**TGGT1_209100, PUB domain-containing protein in Toxoplasma gondii**

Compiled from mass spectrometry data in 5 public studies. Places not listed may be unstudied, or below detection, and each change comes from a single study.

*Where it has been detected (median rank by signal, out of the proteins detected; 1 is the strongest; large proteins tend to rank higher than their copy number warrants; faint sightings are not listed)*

- tachyzoites	no. 1300 of 4400 (3 studies, 1100 to 1400)
- cultured cells	no. 1200 of 2600 (1 study)

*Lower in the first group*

- Toxoplasma gondii tachyzoites (RH dKU80 background) complemented with TgPRO, grown in human fibroblasts and isolated | RNA-binding-deficient TgPRO mutant vs wild-type TgPRO, both at ambient 21% oxygen | 1.5× (n=3)
- Toxoplasma gondii tachyzoites (RH dKU80 background) complemented with TgPRO, grown in human fibroblasts and isolated | 1% oxygen vs 21% oxygen, in parasites with wild-type TgPRO | 1.4× (n=3)